Title: PF3D7_0516700 Ubiquitin carboxyl-terminal hydrolase 2, putative, Plasmodium falciparum

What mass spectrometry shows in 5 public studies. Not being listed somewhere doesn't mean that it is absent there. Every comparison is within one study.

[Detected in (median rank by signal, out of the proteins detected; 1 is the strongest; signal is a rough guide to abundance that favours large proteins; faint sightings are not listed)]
  asexual blood stage (Plasmodium falciparum with Homo sapiens)  rank 1000 of 5900 (1 study)
  cultured cells  rank 1000 of 3800 (2 studies, 730 to 1400)
  stage V gametocytes  rank 910 of 2300 (1 study)
  cultured cells (Plasmodium falciparum with Homo sapiens)  rank 1400 of 2500 (1 study)
  gametocytes  rank 2000 of 4300 (1 study)

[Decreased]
  DPL deletion vs wild type, day 12, in Plasmodium falciparum IGP2 gametocytes in cultured human red blood cells: 1.6x (n=4)